Tb927.5.3810, orotidine-5-phosphate decarboxylase/orotate phosphoribosyltransferase, putative, Trypanosoma brucei

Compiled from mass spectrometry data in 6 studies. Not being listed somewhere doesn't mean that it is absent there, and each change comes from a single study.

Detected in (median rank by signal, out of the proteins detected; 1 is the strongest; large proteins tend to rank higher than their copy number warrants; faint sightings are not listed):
- cultured cells | rank 390 of 3700 (4 studies, 310 to 440)
- bloodstream form | rank 420 of 3900 (1 study)

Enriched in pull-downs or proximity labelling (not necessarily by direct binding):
- TbVPS23 pull-down vs untagged control pull-down — anti-GFP pull-downs from cryomilled Trypanosoma brucei cells — 4.3-fold (n=2)